SM 52:2;O3

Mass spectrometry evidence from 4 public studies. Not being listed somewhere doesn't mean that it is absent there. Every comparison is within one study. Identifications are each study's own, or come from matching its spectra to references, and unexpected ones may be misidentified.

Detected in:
aortic valve (Homo sapiens) | 1 study
kidney (Mus musculus) | 1 study
mPDAC1 cells (Mus musculus) | 1 study
pancreatic cancer cells (Mus musculus) | 1 study

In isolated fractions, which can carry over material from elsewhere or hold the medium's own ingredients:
skeletal muscle, mitochondria (Mus musculus) | 1 study

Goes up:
fibrotic vs mildly diseased section [tricuspid aortic valve tissue from female patients with fibro-calcific aortic valve disease]: 6.5x (n=6)
calcific vs mildly diseased section [tricuspid aortic valve tissue from female patients with fibro-calcific aortic valve disease]: 7.1x (n=6)
calcific vs mildly diseased section [tricuspid aortic valve tissue from male patients with fibro-calcific aortic valve disease]: 2.9x (n=8)

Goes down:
lipid-depleted vs lipid-replete serum, in RPMI [KrasG12D; Trp53-null mouse pancreatic ductal adenocarcinoma cells (mPDAC1) cultured in RPMI-1640]: 4.8x (n=3)
lipid-depleted vs lipid-replete serum, in TIFM [KrasG12D; Trp53-null mouse pancreatic ductal adenocarcinoma cells (mPDAC1) cultured in TIFM]: 2.1x (n=3)
lipid-depleted vs lipid-replete serum, in TIFM + arginine [KrasG12D; Trp53-null mouse pancreatic ductal adenocarcinoma cells (mPDAC1) cultured in TIFM supplemented with 1.149 mM arginine]: 2.5x (n=3)